E3 ubiquitin-protein ligase RNF26 (RNF26), Homo sapiens

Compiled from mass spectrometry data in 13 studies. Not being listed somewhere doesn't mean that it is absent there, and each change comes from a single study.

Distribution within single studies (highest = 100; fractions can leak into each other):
* SUM149PT cells 100, MDA-MB-157 cells 65, HCC1143 cells 62, BT-20 cells 61, down to HCC1419 cells 30

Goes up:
* human HT-1080 fibrosarcoma cells; RSL3 vs vehicle (DMSO): 1.5× (n=3)
* human KOLF2.1J iPSCs differentiated into neurons in culture; day 7 of neuronal differentiation vs undifferentiated iPSCs: 5.9× (n=5)

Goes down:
* cultured human cells (FamC set); Torin vs DMSO: 1.8× (n=4)
* human HCC827 lung adenocarcinoma cells; gefitinib-resistant HCC827/GR vs parental HCC827: quantified only in HCC827 parental (n=3)
* NP-40-insoluble fraction of human IMR90 lung fibroblasts; replicative senescent vs proliferative, both ATP-supplemented: 1.5× (n=4)
* proliferative early-passage human IMR90 lung fibroblasts; serum starvation (0.01% FBS, 1 day) vs complete medium: 1.9× (n=3)
* human IMR90 lung fibroblasts; replicative senescence vs proliferative cells: quantified only in Proliferative (n=4)
* human KOLF2.1J iPSCs differentiated into neurons in culture; day 3 of neuronal differentiation vs undifferentiated iPSCs: 2.2× (n=5)
* human KOLF2.1J iPSCs differentiated into neurons in culture; day 14 of neuronal differentiation vs undifferentiated iPSCs: quantified only in day 0 (n=5)
* in vitro differentiated human SGBS adipocytes; 10 µM TBBPA vs DMSO (4 days): quantified only in DMSO 4 days (n=4)
* in vitro differentiated human SGBS adipocytes; rosiglitazone vs DMSO (8 days): 1.6× (n=3)
* in vitro differentiated human SGBS adipocytes; 10 µM TBBPS vs DMSO (8 days): 1.8× (n=4)
* in vitro differentiated human SGBS adipocytes; 10 µM TCBPA vs DMSO (8 days): quantified only in DMSO 8 days (n=4)
* human SW1222 colorectal cancer cells; acidic pH 6.4 vs pH 7.4, both in hypoxia: 1.9× (n=3)

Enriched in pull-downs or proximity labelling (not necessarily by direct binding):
* streptavidin pull-downs from ER membrane fractions of human HEK293T cells treated with oleic acid; TurboID-TMEM120A vs TurboID-NES: 5.2× (n=3)
* streptavidin pull-downs from human cells with doxycycline-induced NRAS Q61R expression after 14 days of senescence induction; 673A-MA probe pull-down vs DMSO no-probe control: quantified only in 673A-MA probe (n=4)

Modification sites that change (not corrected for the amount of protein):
* S335 phosphorylation (Q9BY78): human pluripotent stem cells differentiating into cerebral organoids; 4 days vs 0 min of differentiation: 1.7× lower (n=4)
* S335 phosphorylation (Q9BY78): human pluripotent stem cells differentiating into cerebral organoids; 8 days vs 0 min of differentiation: 2.3× lower (n=4)
* T327 phosphorylation (Q9BY78): human cardiac myocytes (HCM) in culture; 10% serum (10 min) vs untreated: 2.4× lower (n=4)
* T348 phosphorylation (Q9BY78): human PANC-1 pancreatic carcinoma cells; vvDD-IL2 vaccinia virus infection vs mock: 1.6× lower (n=4)